== LIM domain 7 (LMO7) in Bos taurus ==

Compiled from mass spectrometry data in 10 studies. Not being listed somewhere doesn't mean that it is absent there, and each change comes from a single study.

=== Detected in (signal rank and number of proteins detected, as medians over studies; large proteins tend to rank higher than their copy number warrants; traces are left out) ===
- MDBK cells  no. 180 of 3100 (1 study)
- MDBK cells (Bos taurus with Caprine alphaherpesvirus 1)  no. 190 of 3100 (1 study)
- endometrial epithelial cells  no. 140 of 1700 (1 study)
- rumen epithelium  no. 820 of 3000 (1 study)
- 4-6 cell embryo  no. 670 of 1600 (1 study)
- embryo  no. 880 of 1700 (1 study)
- kidney  no. 2000 of 5200 (1 study)
- granulosa cells  no. 1800 of 4100 (1 study)
- testis  no. 1900 of 4400 (1 study)
- myoblasts  no. 2200 of 4800 (1 study)

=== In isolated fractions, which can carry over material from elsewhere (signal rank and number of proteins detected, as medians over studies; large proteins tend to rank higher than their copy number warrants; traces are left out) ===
- heart, mitochondria  no. 770 of 3500 (1 study)

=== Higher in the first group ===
- conventional differentiation medium vs undifferentiated myoblasts in myoblast medium — primary bovine myoblast lines derived from skeletal muscle and expanded in culture — 1.6-fold (n=2)